# Rattus norvegicus Timm22, Mitochondrial import inner membrane translocase subunit Tim22

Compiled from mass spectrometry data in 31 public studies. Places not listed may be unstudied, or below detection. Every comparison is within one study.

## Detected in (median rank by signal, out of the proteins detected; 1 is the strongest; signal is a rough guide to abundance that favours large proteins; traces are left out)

- heart	rank 1400 of 6400 (3 studies, 1400 to 4600)
- INS-1E cells	rank 2100 of 10000 (1 study)
- cerebellar white matter	rank 1500 of 4900 (1 study)
- cerebral cortex	rank 1500 of 3900 (1 study)
- heart ventricle	rank 1100 of 2100 (1 study)
- cerebellum molecular layer	rank 1700 of 5100 (1 study)
- right ventricle	rank 2400 of 5300 (1 study)
- spinal cord	rank 2300 of 4900 (3 studies, 880 to 2700)
- hippocampus	rank 2300 of 4800 (5 studies, 1600 to 6000)
- left ventricle	rank 2500 of 5400 (1 study)
- cortical neurons	rank 2500 of 4700 (1 study)
- kidney	rank 3000 of 6500 (2 studies, 2500 to 3400)
- liver	rank 2300 of 3400 (3 studies, 1600 to 4700)
- heart left ventricle	rank 2400 of 3400 (1 study)
- atrial cardiomyocytes	rank 2700 of 4400 (1 study)
- right atrium	rank 3200 of 5700 (1 study)
- left atrium	rank 3300 of 5600 (1 study)
- medial amygdala	rank 3000 of 4500 (1 study)
- neurointermediate lobe of pituitary	rank 4000 of 7300 (2 studies, 3600 to 4400)
- frontal cortex	rank 4100 of 6700 (1 study)
- NR8383 cells	rank 4100 of 6000 (1 study)

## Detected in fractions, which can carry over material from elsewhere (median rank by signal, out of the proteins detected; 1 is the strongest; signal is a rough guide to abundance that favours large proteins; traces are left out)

- INS-1E cells, membranes	rank 1300 of 9300 (1 study)
- INS-1E cells, nucleus	rank 2000 of 9300 (1 study)

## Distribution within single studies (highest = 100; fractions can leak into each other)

- right ventricle 100, left ventricle 93, right atrium 50, left atrium 48
- fractions of INS-1E cells: membranes 100, nucleus 58, whole 52

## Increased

- angiotumoroids of primary rat breast tumor cells co-cultured with adipose-derived microvascular fragments in low-attachment culture vs spheroids of primary rat breast tumor cells grown in low-attachment culture | angiotumoroid (tumor cells plus microvascular fragments) vs tumor cell spheroid | 1.8x (n=4)
- membrane-enriched fraction of rat L6 myoblast cell line differentiated into myotubes | 3 days of differentiation vs undifferentiated myoblasts | 1.4x (n=3)
- membrane-enriched fraction of rat L6 myoblast cell line differentiated into myotubes | 7-day myotubes vs undifferentiated myoblasts | 1.5x (n=3)

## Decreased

- neonatal rat ventricular myocytes in culture | Tbx18 transduction vs GFP transduction | 1.4x (n=5)

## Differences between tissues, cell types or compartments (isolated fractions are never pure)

- heart tissue of rats | left atrium vs left ventricle | 1.9x lower (n=3)
- Rattus norvegicus | lung vs kidney | 6.7x lower (n=4)
- heart tissue of rats | right atrium vs right ventricle | 1.9x lower (n=3)
- Rattus norvegicus | leg muscle vs kidney | 2.4x lower (n=4)
- Rattus norvegicus | testis vs kidney | 2.6x lower (n=4)